## BT_1144 (DUF3298 domain-containing protein) in Bacteroides thetaiotaomicron

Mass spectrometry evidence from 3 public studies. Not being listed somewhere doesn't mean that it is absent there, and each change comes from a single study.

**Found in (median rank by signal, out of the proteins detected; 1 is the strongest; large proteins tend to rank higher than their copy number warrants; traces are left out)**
* cultured cells; #820 of 2000 (2 studies, 590 to 1100)

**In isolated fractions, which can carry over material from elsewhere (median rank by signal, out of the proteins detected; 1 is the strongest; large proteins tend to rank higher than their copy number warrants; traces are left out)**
* cultured cells, membranes; #760 of 3200 (1 study)

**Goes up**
* egg-white protein vs glucose as sole carbon source, in Bacteroides thetaiotaomicron VPI-5482 cultures in minimal medium: 2-fold (n=3)